N-acyl-aliphatic-L-amino acid amidohydrolase (VIT_03s0038g04040), Vitis vinifera

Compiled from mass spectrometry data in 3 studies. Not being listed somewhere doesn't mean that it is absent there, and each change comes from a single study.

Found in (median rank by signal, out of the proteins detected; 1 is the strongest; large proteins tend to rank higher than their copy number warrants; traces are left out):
leaf petiole (Vitis vinifera with Grapevine red blotch virus)	no. 280 of 4000 (1 study)
leaf petiole	no. 300 of 3900 (1 study)
leaf	no. 490 of 2900 (1 study)
leaf (Vitis vinifera with Grapevine red blotch virus)	no. 500 of 3000 (1 study)
berry skin (Vitis vinifera with Vitis berlandieri with Vitis riparia)	no. 350 of 1000 (1 study)
berry skin (Vitis vinifera with Vitis labrusca)	no. 340 of 820 (1 study)
berry skin	no. 380 of 1000 (1 study)
young leaf	no. 860 of 2400 (1 study)
young leaf (Vitis vinifera with Grapevine red blotch virus)	no. 880 of 2400 (1 study)
berry mesocarp	no. 680 of 1400 (1 study)